IL1RAP, Interleukin 1 receptor accessory protein in Equus caballus

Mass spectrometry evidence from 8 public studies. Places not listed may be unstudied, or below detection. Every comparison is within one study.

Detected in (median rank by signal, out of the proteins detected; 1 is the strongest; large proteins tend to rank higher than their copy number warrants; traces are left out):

synovial fluid  no. 63 of 170 (1 study)
blood plasma  no. 88 of 130 (1 study)
common digital extensor tendon  no. 870 of 3800 (1 study)
deep digital flexor tendon  no. 930 of 3900 (1 study)
superficial digital flexor tendon  no. 1200 of 4600 (1 study)
right atrium  no. 1500 of 3900 (2 studies, 1000 to 2000)
left atrium  no. 1400 of 3100 (3 studies, 1200 to 2400)
articular cartilage  no. 1400 of 3000 (1 study)
left ventricle  no. 2000 of 3600 (2 studies, 1500 to 2500)
right ventricle  no. 2500 of 4600 (1 study)

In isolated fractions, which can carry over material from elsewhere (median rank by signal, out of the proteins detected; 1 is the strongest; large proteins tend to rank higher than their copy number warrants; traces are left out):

blood plasma, depleted of abundant proteins  no. 91 of 930 (1 study)